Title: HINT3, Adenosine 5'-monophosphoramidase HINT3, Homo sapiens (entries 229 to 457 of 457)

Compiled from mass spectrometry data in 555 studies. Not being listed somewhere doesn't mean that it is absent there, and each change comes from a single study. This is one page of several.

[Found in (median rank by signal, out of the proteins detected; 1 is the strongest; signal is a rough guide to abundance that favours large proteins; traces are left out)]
  ES-2 cells: #3200 of 4800 (1 study)
  A549-ACE2 cells (Homo sapiens with Severe acute respiratory syndrome coronavirus 2): #3400 of 5400 (2 studies, 3200 to 3600)
  K562 cells: #3900 of 7200 (10 studies, middle half 3300 to 4400)
  head and neck squamous cell carcinoma tumor: #4400 of 9200 (1 study)
  A549 cells: #4000 of 7500 (12 studies, middle half 3700 to 4700)
  HAP1 cells: #3900 of 7100 (9 studies, middle half 3700 to 4200)
  GAMG cells: #3800 of 7000 (2 studies, 3700 to 4000)
  NCI-H2030 cells: #3500 of 5600 (2 studies, 2600 to 4300)
  iPSC-derived neuronal cells: #4100 of 7600 (1 study)
  esophagus: #3600 of 5900 (2 studies, 3400 to 3700)
  embryonic stem cells: #4300 of 8400 (2 studies, 3900 to 4600)
  ovarian tumor: #4000 of 7300 (3 studies, 3900 to 4900)
  lymphoma cell lines: #4400 of 9100 (1 study)
  NCI-H1568 cells: #3900 of 7200 (1 study)
  A549-ACE2 cells: #3400 of 5400 (2 studies, 3400 to 3500)
  enteroids: #3700 of 6300 (1 study)
  gastric cancer cell lines: #4100 of 7500 (1 study)
  DU145 cells: #3700 of 6200 (2 studies)
  VCaP cells: #3700 of 6300 (2 studies, 3300 to 4200)
  differentiated neural progenitor cells: #3600 of 5900 (1 study)
  MDA-MB-231 cells: #4200 of 7800 (6 studies, 1800 to 5900)
  glioblastoma cells: #3900 of 6800 (4 studies, 1200 to 5000)
  neural stem cells: #4400 of 8400 (2 studies, 4300 to 4400)
  iPSC-derived myoblasts: #3600 of 5700 (1 study)
  A549-ACE2 cells (Homo sapiens with Severe acute respiratory syndrome-related coronavirus): #3600 of 5700 (1 study)
  MCF-7 cells: #4000 of 6900 (14 studies, middle half 3300 to 4300)
  HT-29 cells: #4100 of 7500 (3 studies, 540 to 5000)
  T cells: #3400 of 5100 (1 study)
  iPSC-derived cardiac cells: #4000 of 6800 (1 study)
  HaCaT cells: #4500 of 9000 (2 studies, 4500 to 4600)
  1321N1 cells: #5000 of 11000 (1 study)
  HT-1080 cells: #3400 of 5000 (1 study)
  BE(2)-C cells: #4200 of 7400 (1 study)
  TT cells: #4400 of 8100 (1 study)
  iPSC-derived cardiomyocytes: #3900 of 6500 (3 studies, 3900 to 4400)
  MCF10A cells: #4200 of 7300 (4 studies, 3700 to 4700)
  induced hepatocytes: #3800 of 5900 (1 study)
  MCF7 and T47D cells: #4200 of 7400 (1 study)
  SW620 cells: #4200 of 7200 (2 studies, 4100 to 4300)
  Ewing sarcoma cells: #4200 of 7300 (1 study)
  Hs 578T cells: #3700 of 5500 (1 study)
  HFF-1 cells: #4000 of 6500 (2 studies, 2800 to 5200)
  HCCLM3 cells: #3800 of 5800 (1 study)
  HL-60 cells: #3700 of 5500 (2 studies, 3700 to 3800)
  intestinal organoid monolayers (Homo sapiens with microbial community): #4000 of 6300 (1 study)
  SW480 cells: #4600 of 8200 (2 studies, 4500 to 4600)
  LX-2 cells: #4300 of 7300 (2 studies, 4000 to 4600)
  iPSC-derived endothelial cells: #4100 of 6700 (1 study)
  A549 cells (Homo sapiens with Influenza B virus): #3700 of 5300 (1 study)
  H460 cells: #4100 of 6500 (1 study)
  exocrine pancreas parenchyma: #3900 of 5900 (1 study)
  mesenchymal stem cells: #4200 of 6900 (2 studies, 3800 to 4600)
  NALM-6 cells: #4600 of 8100 (1 study)
  Jurkat cells: #4300 of 7100 (8 studies, middle half 3700 to 4400)
  OPM-2 cells: #4600 of 8100 (1 study)
  H441 cells: #4500 of 7700 (2 studies, 4100 to 4900)
  MelJuSo cells: #4200 of 6700 (1 study)
  ARPE-19 cells: #4700 of 8300 (1 study)
  hepatic stellate cells: #4200 of 6400 (1 study)
  pancreatic neuroendocrine neoplasm: #4300 of 7000 (1 study)
  placenta barrier model: #4400 of 7000 (1 study)
  OVCAR-3 cells: #4800 of 8700 (2 studies, 3600 to 6100)
  kidney tubulointerstitium: #4300 of 6800 (1 study)
  liver spheroids: #4100 of 5900 (1 study)
  Merkel cell carcinoma xenograft tumor (Homo sapiens with Mus musculus): #5400 of 11000 (1 study)
  hESC-derived organoids: #4500 of 7200 (1 study)
  DAOY cells: #4100 of 5900 (2 studies, 3400 to 4800)
  MM6 cells: #4100 of 5900 (1 study)
  HCT116 cells: #4800 of 8300 (5 studies, 3400 to 5500)
  OCI-AML2 cells: #4100 of 6100 (1 study)
  OCI-Ly1 cells: #4800 of 7900 (1 study)
  MM.1S cells: #4700 of 7600 (2 studies, 4200 to 5100)
  N/TERT-1 keratinocytes: #4500 of 6900 (1 study)
  KG-1 cells: #4200 of 6000 (1 study)
  cultured cancer cells: #4900 of 8300 (1 study)
  U2OS cells: #5000 of 8700 (3 studies, 5000 to 6200)
  skin tumor: #4300 of 6500 (1 study)
  germinal vesicle oocytes: #4200 of 6000 (1 study)
  U-87 MG cells: #4800 of 7900 (2 studies, 3800 to 5800)
  LP-1 cells: #4900 of 8100 (1 study)
  cultured breast cell line: #4500 of 6900 (1 study)
  GP2d cells: #4300 of 6200 (1 study)
  NCI-H929 cells: #5100 of 8500 (1 study)
  SH-SY5Y cells: #4800 of 7500 (9 studies, middle half 3900 to 4900)
  fibroblasts (Homo sapiens with human cytomegalovirus): #4500 of 6600 (1 study)
  induced pluripotent stem cells: #4900 of 7800 (8 studies, middle half 4500 to 5300)
  K029A cells: #4500 of 6600 (1 study)
  RC-K8 cells: #4900 of 7800 (1 study)
  SNU-C5 cells: #5000 of 8000 (1 study)
  NCI-H1975 cells: #5000 of 7900 (1 study)
  Flp-In T-REx 293 cells: #5100 of 8300 (1 study)
  SNU-C5 cells (Homo sapiens with Escherichia coli): #5400 of 9100 (1 study)
  cholangiocytes: #4900 of 7500 (1 study)
  embryoid bodies: #4800 of 7200 (1 study)
  A375 cells: #4900 of 7200 (2 studies, 4300 to 5400)
  fibroblasts (Homo sapiens with Murine respirovirus): #4900 of 7300 (1 study)
  colon organoids: #5000 of 7500 (1 study)
  fibroblasts: #5000 of 7300 (1 study)
  SK-MEL-2 cells: #5400 of 8000 (1 study)
  lentoid bodies: #5700 of 8700 (1 study)
  LS1034 cells: #5400 of 7900 (1 study)
  kidney tubular epithelial cells: #5900 of 9200 (1 study)
  liver endothelial cells: #5800 of 8400 (1 study)
  foreskin fibroblasts: #6000 of 9000 (1 study)
  JJN-3 cells: #5900 of 8400 (1 study)

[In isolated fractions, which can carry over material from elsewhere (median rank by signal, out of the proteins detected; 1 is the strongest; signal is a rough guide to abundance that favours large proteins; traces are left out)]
  brain white matter, myelin: #420 of 4600 (1 study)
  seminal plasma, extracellular vesicles: #360 of 2200 (1 study)
  THP-1 macrophages, lipid droplets: #460 of 1600 (1 study)
  spinal cord, synaptoneurosomes: #1000 of 5500 (1 study)
  white matter, extracellular vesicles: #820 of 3500 (1 study)
  neuroblastoma xenograft, plasma membrane: #1100 of 4400 (1 study)
  HEK293 cells, mitochondria: #1900 of 7000 (2 studies, 1700 to 2100)

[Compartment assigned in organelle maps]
  plasma membrane (UniProt gives cytoplasm and nucleus): A549 cells

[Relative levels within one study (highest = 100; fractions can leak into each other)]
  HCC1419 cells 100, SUM149PT cells 80, MCF7 cells 59, HCC38 cells 51, down to MDA-MB-157 cells 39
  HCC1599 cells 100, HCC1937 cells 74, SUM185PE cells 71, HCC2157 cells 64, down to BT-549 cells 50
  hepatocytes 100, Kupffer cells 59, hepatic stellate cells 40, liver sinusoidal endothelial cells 9
  HEK293T cells 100, CAL-33 cells 74, Jurkat cells 72, SK-N-AS cells 38
  adipocytes 100, white adipose tissue 53, stromal vascular fraction 25
  SNU-387 cells 100, PLC/PRF/5 cells 92, HepG2 cells 88, Huh7 cells 70, down to Hep3B cells 28
  MCF7 cells 100, K562 cells 60, Jurkat cells 59, A431 cells 53, down to BLM cells 20
  SNU-387 cells 100, PLC/PRF/5 cells 93, HepG2 cells 89, Huh7 cells 70, down to Hep3B cells 28

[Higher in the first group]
  6 Gy irradiation (48 h) vs untreated, in PBRM1 knockout cells, in human 1BR3-hTERT immortalized fibroblasts: 1.9× (n=2)
  22Rv1 prostate cancer cells vs benign RWPE-1 cells, both in MEM, in human 22Rv1 prostate cancer cells vs human RWPE-1 benign prostate epithelial cells: 2.8× (n=3)
  term vs second trimester gestation, in extracellular vesicles isolated from human amniotic fluid: 1.7× (n=6)
  day 25 vs day 0 of differentiation, in human cerebral organoids derived from stem cells: 1.3× (n=4)
  day 43 vs day 0 of differentiation, in human cerebral organoids derived from stem cells: 1.5× (n=4)
  day 70 vs day 0 of differentiation, in human cerebral organoids derived from stem cells: 1.8× (n=4)
  day 120 vs day 0 of differentiation, in human cerebral organoids derived from stem cells: 1.9× (n=4)
  cortical organoids (IDMA medium) vs undifferentiated iPSCs, in 10-week cortical organoids differentiated from human induced pluripotent stem cells vs human induced pluripotent stem cells (UCLiOO017-A-1 line): quantified only in IDMA organoid (n=3)
  cortical organoids (BrainPhys medium) vs undifferentiated iPSCs, in 10-week cortical organoids differentiated from human induced pluripotent stem cells vs human induced pluripotent stem cells (UCLiOO017-A-1 line): quantified only in BrainPhys organoid (n=3)
  STM METTL3 inhibitor vs DMSO, in cultured human cells: 1.6× (n=4)
  LIN28B siRNA vs non-targeting control siRNA, in human Daoy medulloblastoma cells: 1.6× (n=3)
  14 days of differentiation (PBS) vs undifferentiated, in human neural stem cells differentiated in culture for 14 days vs human neural stem cells in culture: 2.5× (n=3)
  60 days of differentiation vs undifferentiated stem cells, in human neocortex-derived neuroepithelial stem cell cultures: 2.7× (n=3)
  90 days of differentiation vs undifferentiated stem cells, in human neocortex-derived neuroepithelial stem cell cultures: 2.6× (n=3)
  120 days of differentiation vs undifferentiated stem cells, in human neocortex-derived neuroepithelial stem cell cultures: 3.3× (n=2)
  embryoid bodies vs iPSCs, in embryoid bodies differentiated from human hi12 iPSCs vs human hi12 induced pluripotent stem cells: 1.5× (n=3)
  embryoid body differentiation vs undifferentiated stem cells, in embryoid bodies differentiated from human HS980 embryonic stem cells vs human HS980 embryonic stem cells: 1.4× (n=3)
  GTPBP8 knockout vs wild type, in mitochondria isolated from human HEK293 cells: 1.5× (n=3)
  chronic heat stress 39 °C for 1 day vs 37 °C, Hsp90α knockout, in human HEK293T cells: 1.6× (n=3)
  chronic heat stress 39 °C for 4 days vs 37 °C, Hsp90α knockout, in human HEK293T cells: 1.8× (n=3)
  chronic heat stress 39 °C for 4 days vs 37 °C, Hsp90β knockout, in human HEK293T cells: 1.6× (n=3)
  PHD2 and GSTP1 double knockout vs control, in human HT29 colorectal cancer cells: 1.8× (n=3)
  replicative senescent vs proliferative, in NP-40-insoluble fraction of human IMR90 lung fibroblasts: 1.9× (n=4)
  replicative senescent vs proliferative, both ATP-supplemented, in NP-40-insoluble fraction of human IMR90 lung fibroblasts: 1.9× (n=4)
  replicative senescent vs proliferative, in NP-40-soluble fraction of human IMR90 lung fibroblasts: 1.5× (n=4)
  replicative senescent vs proliferative, both ATP-supplemented, in NP-40-soluble fraction of human IMR90 lung fibroblasts: 1.7× (n=4)
  replicative senescent vs proliferative, in total lysate of human IMR90 lung fibroblasts: 1.7× (n=4)
  Inflachromene (5 days) vs untreated, in proliferative early-passage human IMR90 lung fibroblasts: 1.6× (n=3)
  DMAG-17 (3 days) vs untreated, in proliferative early-passage human IMR90 lung fibroblasts: 1.5× (n=3)
  serum starvation (0.01% FBS, 1 day) vs complete medium, in proliferative early-passage human IMR90 lung fibroblasts: 2.1× (n=3)
  replicative senescence vs proliferative cells, in human IMR90 lung fibroblasts: 1.8× (n=4)
  replicative senescence vs proliferative, both treated with 8 uM Bortezomib for 4 h, in human IMR90 lung fibroblasts: 1.5× (n=4)
  induced hepatocytes vs iPSCs, both control, in induced hepatocytes differentiated from human iPSCs in culture vs human induced pluripotent stem cells: 1.8× (n=5)
  Ngn2-induced neurons (18 days) vs hiPSCs, in human hiPSC-derived Ngn2-induced neurons vs human hiPSCs: 12× (n=2)
  day 8 vs day 0 of neuronal differentiation, in H9 human embryonic stem cells differentiating into induced neurons by NGN2 induction: 3.1× (n=2)
  day 10 vs day 0 of neuronal differentiation, in H9 human embryonic stem cells differentiating into induced neurons by NGN2 induction: 3.8× (n=2)
  day 12 vs day 0 of neuronal differentiation, in H9 human embryonic stem cells differentiating into induced neurons by NGN2 induction: 1.9× (n=2)
  9 days of differentiation vs undifferentiated iPSCs, in human iPSC-derived NGN2-induced glial-free excitatory neurons (igNeurons) differentiated from iPSCs: 5.4× (n=3)
  day 40 neurons vs undifferentiated iPSCs, in human iPSC-derived NGN2-induced glial-free excitatory neurons (igNeurons) differentiated from iPSCs: 10× (n=3)
  day 7 of neuronal induction vs undifferentiated iPSCs, in human iPSC-derived cells carrying doxycycline-inducible NGN2, cultured feeder-free: 5.9× (n=3)
  day 14 of neuronal induction vs undifferentiated iPSCs, in human iPSC-derived cells carrying doxycycline-inducible NGN2, cultured feeder-free: 8.4× (n=3)
  day 60 vs day 5 of maturation, cTnC D65A mutant, in human iPSC-derived cardiomyocytes: 5.5× (n=3)
  day 17 of differentiation vs day 0, in human induced pluripotent stem cells differentiated into keratinocytes in culture: 2.4× (n=5)
  day 5 vs day 3 of doxycycline-induced NGN3 differentiation, in human NGN3-inducible iPSC-derived neurons (NGN3m line) differentiated in culture: 2.9× (n=3)
  day 7 of differentiation vs day 0 iPSCs, in human Ff-I01 iPSCs differentiated into hepatocyte-like cells in 2D culture: 1.3× (n=3)
  day 21 of differentiation vs day 0 iPSCs, in human Ff-I01 iPSCs differentiated into hepatocyte-like cells in 2D culture: 1.8× (n=3)
  basal-out suspension culture vs Matrigel culture, both in differentiation medium for 6 days, in human jejunal enteroids derived from adult stem cells: 2.1× (n=4)
  apical-out suspension culture vs Matrigel culture, both in differentiation medium for 6 days, in human jejunal enteroids derived from adult stem cells: 2.2× (n=4)
  erdafitinib-resistant vs parental, in human JMSU1 bladder cancer cells: 1.6× (n=3)
  activation for 6 h vs unstimulated, in human Jurkat T cells: 1.7× (n=3)
  chromophobe renal cell carcinoma tumour vs adjacent healthy kidney tissue, in adjacent non-tumour kidney tissue from patients with chromophobe renal cell carcinoma: 2× (n=10)
  differentiation day 2 (48 h) vs proliferating myoblasts (day -1), in immortalized human KM155C25 skeletal muscle satellite cells: 1.4× (n=3)
  differentiation day 3 (72 h) vs proliferating myoblasts (day -1), in immortalized human KM155C25 skeletal muscle satellite cells: 1.8× (n=3)
  differentiation day 4 (96 h) vs proliferating myoblasts (day -1), in immortalized human KM155C25 skeletal muscle satellite cells: 2.3× (n=3)
  apalutamide-resistant vs parental, in human LNCaP prostate cancer cells grown as 3D organoids in matrix: 2× (n=4)
  LNCaP prostate cancer cells vs benign RWPE-1 cells, both in MEM, in human LNCaP prostate cancer cells vs human RWPE-1 benign prostate epithelial cells: 2.1× (n=3)
  day 15 of differentiation vs day 0, wild type, in human LUHMES cells differentiated towards neurons in culture: 6.2× (n=3)
  ruxolitinib vs untreated, both in hypoxia (1% O2), in mitochondria isolated from human MCF-7 cells: 1.8×
  long-term estrogen-deprived (LTED) cells in their own estrogen-free medium vs parental cells in normal medium, in human MCF7 breast cancer cells: 1.5× (n=3)
  long-term estrogen deprivation vs parental regular medium, in human MCF7 breast cancer cells: 1.7× (n=3)
  palbociclib (7 days) vs DMSO, in serum-containing medium, in human MDA-MB-231 breast cancer cells: 1.4× (n=2)
  palbociclib (7 days) vs DMSO, serum-free medium for the last 24 h, in human MDA-MB-231 breast cancer cells: 1.4× (n=3)
  IGF1 supplementation vs none, day 5 of differentiation, in primary human myotubes differentiated in culture from skeletal muscle myoblasts in serum-free medium: 2.8× (n=4)
  IGF1 supplementation vs none, day 9 of differentiation, in primary human myotubes differentiated in culture from skeletal muscle myoblasts in serum-free medium: 1.8× (n=4)
  day 10 vs day 1 of differentiation, with IGF1, in primary human myotubes differentiated in culture from skeletal muscle myoblasts in serum-free medium: 2.9× (n=4)
  JWJ-01-306 (5 days) vs DMSO, in human pancreatic ductal adenocarcinoma cells: 1.5× (n=3)
  day 18 vs day 0 of neuronal induction, 2D culture, in human ReNcell neural stem cells differentiated into neurons: 2.5× (n=2)
  rosiglitazone vs DMSO (8 days), in in vitro differentiated human SGBS adipocytes: 1.5× (n=3)
  differentiated vs undifferentiated, wild type, in human SH-SY5Y neuroblastoma cells: 1.9× (n=3)
  retinoic acid in 3% FBS for 6 days vs undifferentiated, in human SH-SY5Y neuroblastoma cells: 1.8× (n=3)
  differentiation for 10 days vs undifferentiated, wild type, in human SH-SY5Y neuroblastoma cells: 1.9× (n=3)
  8 days vs 0 min of differentiation, in human pluripotent stem cells differentiating into cerebral organoids: 1.6× (n=4)
  PMA-differentiated M0 macrophages vs undifferentiated THP-1 monocytes, in PMA-differentiated human THP-1 macrophages vs human THP-1 cells: 1.9× (n=3)
  etoposide-resistant WERI-ETOR vs parental WERI-RB1, in human WERI-RB1 retinoblastoma cells: 1.6× (n=5)
  aging vs control, in human WI-38 fibroblast cells: 2.1×

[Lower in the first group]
  HIV-1 and SARS-CoV-2 co-infection vs mock, in primary human brain astrocytes cultured from healthy cortical tissue: 1.3× (n=3)
  FBL knockdown vs scrambled control, 48 h, in cultured human cells: 1.5× (n=3)
  FBL knockdown vs scrambled control, 96 h, in cultured human cells: 1.9× (n=3)
  MLN4924 vs DMSO in cysteine-free medium, in human HEK293T cells: 1.6× (n=4)
  CD44 siRNA knockdown vs control, in human Hs578T breast cancer cells: 1.3× (n=3)
  passage 0 vs day 17 of differentiation, in human induced pluripotent stem cells differentiated into keratinocytes in culture: 2.2× (n=5)
  chronic BRAF-inhibitor resistant vs parental, both DMSO-treated, in human K029A melanoma cells: 85× (n=3)
  ATP6V1E1 knockdown vs non-targeting control, in lysosomes isolated by Lyso-IP from human K562 CRISPRi cells (total lysosomal extract): 1.7× (n=3)
  MALAT1 knockdown vs negative control, in human LM3 hepatocellular carcinoma cells: quantified only in control (n=3)
  squamous cell carcinoma vs adenocarcinoma, in primary non-small cell lung tumours from patients: 2.4× (n=24)
  48 h after enzymatic dissociation vs undissociated monolayer, in human induced pluripotent stem cell-derived retinal pigment epithelium monolayers: 1.4× (n=3)
  enlarged cells vs contact-inhibited cells, both in palbociclib for 6 days, in human RPE1 cells arrested in G1 with palbociclib: 2.4× (n=3)

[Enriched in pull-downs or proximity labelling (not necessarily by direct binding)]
  STA-181 probe vs DMSO, in avidin pull-downs of clicked proteomes from human A549 cells: quantified only in probe (n=4)
  ZDHHC7(L57G) vs wild-type ZDHHC7, both labelled with 20-Bz probe, in probe-labelled, click-enriched proteins from human HEK293T cells overexpressing ZDHHC7: quantified only in L57G mutant (n=4)
  TOMM22-FLAG pull-down vs empty vector pull-down, both after tBu-PhoX crosslinking, in anti-FLAG pull-downs from mitochondria of human HEK293T cells: quantified only in TOMM22-FLAG crosslinked (n=5)
  673A-MA probe pull-down vs DMSO no-probe control, in streptavidin pull-downs from human cells with doxycycline-induced NRAS Q61R expression after 14 days of senescence induction: 8.8× (n=4)

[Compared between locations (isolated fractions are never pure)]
  primary adipocytes vs stromal vascular fraction, in Homo sapiens: 3.8× higher (n=7)
  isolated cerebral vessels vs bulk cortical tissue, in cortical brain tissue of healthy adult humans: 3.7× lower (n=4)
  nuclear fraction vs cytoplasmic fraction, in Homo sapiens HEK293F cells: 3.6× lower (n=4)
  HepG2 cells vs PH5CH hepatocytes, in Homo sapiens: 1.9× higher (n=3)
  hiPS cells vs HEK293 cells, both carrying inducible KRAB-dCas9, in Homo sapiens: 16× lower (n=3)
  30,000 g pellet vs 10,000 g pellet, in extracellular vesicles from conditioned medium of human Jurkat cells: 1.6× higher (n=3)
  100,000 g pellet vs 10,000 g pellet, in extracellular vesicles from conditioned medium of human Jurkat cells: 2.1× higher (n=3)
  KURAMOCHI vs OVSAHO cells, in Homo sapiens: 2× higher (n=6)
  liver sinusoidal endothelial cells vs hepatocytes, in Homo sapiens: 9.1× lower (n=3)
  nucleus vs whole cell input, in human neural stem cells: 2× lower (n=4)
  nucleus vs cytosol, in human neural stem cells: 2.1× lower (n=4)
  hSYN1::dTomato+ neurons vs SOX2::EGFP+ progenitors at day 40, in Homo sapiens: 1.6× higher (n=3)
  stroma vs tumor epithelium, in Homo sapiens: 1.9× higher (n=15)
  PC3 vs 22RV1 cells, both vehicle controls in full medium, in Homo sapiens: 4.4× lower (n=2)
  RKO cells vs iPSCs, in Homo sapiens: 1.5× higher (n=3)
  whole adipose tissue vs stromal vascular fraction, in Homo sapiens: 2.1× higher (n=7)
  white matter vs cortex in control brain, in laser-microdissected formalin-fixed post-mortem human brain tissue: 2× higher (n=3)